SAOUHSC_00808 (DUF5067 domain-containing protein) in Staphylococcus aureus

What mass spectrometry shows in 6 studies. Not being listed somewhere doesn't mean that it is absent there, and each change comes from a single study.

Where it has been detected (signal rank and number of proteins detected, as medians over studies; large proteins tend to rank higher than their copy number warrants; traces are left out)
- cultured cells; rank 660 of 1600 (4 studies, 420 to 780)

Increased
- Staphylococcus aureus USA300 JE2 strains grown in Mueller-Hinton broth | monensin-resistant mutant 1 vs susceptible parent strain | 1.3× (n=2)

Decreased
- ciprofloxacin-sensitive Staphylococcus aureus (strain NCTC 8325 background) | A549 cell infection environment vs TSB medium | 2.4× (n=3)
- Staphylococcus aureus USA300 JE2 strains grown in Mueller-Hinton broth | monensin-resistant mutant 2 vs susceptible parent strain | 2.4× (n=2)
- Staphylococcus aureus USA300 JE2 strains grown in Mueller-Hinton broth | monensin-resistant mutant 3 vs susceptible parent strain | 2.5× (n=2)
- Staphylococcus aureus USA300 JE2 strains grown in Mueller-Hinton broth | monensin-resistant mutant 4 vs susceptible parent strain | 2.3× (n=2)
- Staphylococcus aureus NCTC 8325 cultures in exponential growth phase | 3.13 µM I16 vs DMSO, exponential phase | 1.6× (n=3)
- Staphylococcus aureus NCTC 8325 bacteria adhered to 3D-printed Ti-6Al-4V ELI surfaces for 8 h | TiO2 nanotube surface vs plain 3D-printed titanium surface | 1.7× (n=3)